Title: Abl interactor 1 (I79_014053), Cricetulus griseus

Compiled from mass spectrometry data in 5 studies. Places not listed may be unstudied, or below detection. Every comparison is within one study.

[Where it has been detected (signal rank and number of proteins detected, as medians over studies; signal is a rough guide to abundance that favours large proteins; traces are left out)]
V79 cells  rank 1100 of 2200 (1 study)
CHO-K1 cells  rank 2000 of 4400 (3 studies, 1600 to 2900)
CHO-K1GS cells  rank 2600 of 4700 (1 study)

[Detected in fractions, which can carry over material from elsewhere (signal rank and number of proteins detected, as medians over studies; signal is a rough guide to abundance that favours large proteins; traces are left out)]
CHO cells, subcellular fractions pooled  rank 870 of 4600 (1 study)